PP_0396 UPF0229 protein PP_0396 in Pseudomonas putida [P59351]

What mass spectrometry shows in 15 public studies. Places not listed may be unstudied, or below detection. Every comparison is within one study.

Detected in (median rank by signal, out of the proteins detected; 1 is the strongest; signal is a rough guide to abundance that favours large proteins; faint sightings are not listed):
- cultured cells	#490 of 2000 (15 studies, middle half 420 to 780)

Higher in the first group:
- engineered Pseudomonas putida KT2440 strain 2162 cells; fleQ deletion vs parent strain: 1.8x (n=4)
- Pseudomonas putida KT2440 wild-type strain cultures; acetate vs glucose as carbon source: 5.8x (n=3)
- Pseudomonas putida KT2440 wild-type strain cultures; glucose with acetate vs glucose alone: 2.1x (n=3)
- Pseudomonas putida KT2440 engineered strain 2595; 24 h vs 8 h in deepwell plates: 1.7x (n=3)
- Pseudomonas putida KT2440 engineered strain 2595; 48 h vs 8 h in deepwell plates: 2x (n=3)
- Pseudomonas putida KT2440 engineered strain 2595; 24 h vs 8 h in tubes: 1.6x (n=3)
- Pseudomonas putida KT2440 engineered strain 2595; 48 h vs 8 h in tubes: 2.2x (n=3)

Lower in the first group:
- engineered Pseudomonas putida KT2440 strain grown in M9 minimal medium; p-coumarate added to D-alanine and L-malate vs D-alanine and L-malate alone: 1.7x (n=3)
- Pseudomonas putida KT2440 strain HGL0640 cultured in M9 glucose medium; isoprenol vs no isoprenol: 1.7x (n=3)
- Pseudomonas putida KT2440 CRISPRi strains engineered for isoprenol production; CRISPRi PP_0751+PP_2136 vs control strain: 1.8x (n=3)
- genome-reduced Pseudomonas putida KT2440 SEM1.4 cells grown on acetate minimal medium; acetate-evolved clone vs parental strain, both grown in 100 mM acetate: 6.2x (n=4)
- genome-reduced Pseudomonas putida KT2440 SEM1.4 cells grown on acetate minimal medium; gacA E197K and fabB L77P double mutant vs parental strain, both grown in 100 mM acetate: 4.3x (n=4)